Mouse spleen metabolites after 11 Gy total-body irradiation in iron-loaded animals (positive-mode LC-MS)

Mice received intravenous iron dextran (50 mg iron in total) and then 11 Gy of cesium-137 gamma radiation in two fractions, or no irradiation. Spleens were harvested four days after exposure and extracted for untargeted metabolite measurement. At this dose the hematopoietic and lymphoid compartments are largely ablated.

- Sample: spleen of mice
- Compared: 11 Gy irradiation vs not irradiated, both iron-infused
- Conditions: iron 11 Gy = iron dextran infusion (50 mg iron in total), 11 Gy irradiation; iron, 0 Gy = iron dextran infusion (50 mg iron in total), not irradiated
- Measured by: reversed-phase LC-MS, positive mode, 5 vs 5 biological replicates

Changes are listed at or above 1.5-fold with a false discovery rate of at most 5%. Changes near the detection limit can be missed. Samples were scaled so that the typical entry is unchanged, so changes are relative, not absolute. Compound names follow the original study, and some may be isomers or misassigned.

Of 100 compounds compared, 20 were higher and 19 lower in “iron 11 Gy” than in “iron, 0 Gy”.

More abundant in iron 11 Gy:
Molecule,Fold change,q
Pantetheine,2.4x,0.0003
Cystine,2.4x,0.0006
Cysteine,2.3x,0.01
Arginine,2.3x,0.0003
Argininosuccinic acid,2.2x,0.009
Indolepyruvic acid,2x,0.002
Hydroxynonanoylcarnitine,2x,0.02
Kynurenine,2x,0.006
Inosine,1.9x,0.02
ADMA,1.9x,0.04
Putrescine,1.9x,0.004
Creatine,1.9x,0.001
Asparagine,1.8x,0.004
Tyrosine,1.7x,0.001
Indole,1.7x,0.006
Phenylalanine,1.7x,0.003
Tryptophan,1.7x,0.002
Serine,1.7x,0.006
Isoleucine,1.6x,0.004
Methionine,1.5x,0.006

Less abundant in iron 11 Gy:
Molecule,Fold change,q
AMP,10x,0.0003
Adenosine,4x,0.0002
Dimethylglycine,3.9x,0.0001
Adenine,3.5x,0.0002
CMP-N-acetylneuraminic acid,3.1x,0.003
Anthranilic acid,2.8x,0.009
trans-4-Hydroxyproline,2.8x,0.004
CAR 4:0,2.7x,0.001
CAR 16:2,2.6x,0.01
Glutathione disulfide,2.6x,0.002
5'-Methylthioadenosine,2.6x,0.0008
Aspartic acid,2.5x,0.0003
Acetylcholine,2.5x,0.02
Carnitine,2.3x,0.0003
Citrulline,2.1x,0.003
CAR 6:0,2.1x,0.004
CAR 8:0,2x,0.02
Glutamic acid,1.9x,0.001
Glutathione,1.8x,0.01

AMP fell about tenfold, with adenosine and adenine also lower. Arginine, argininosuccinic acid and asymmetric dimethylarginine rose, along with cysteine, cystine and aromatic amino acids. Short- and medium-chain acylcarnitines and free carnitine were lower. Much of this may reflect the loss of lymphocytes from the irradiated spleen.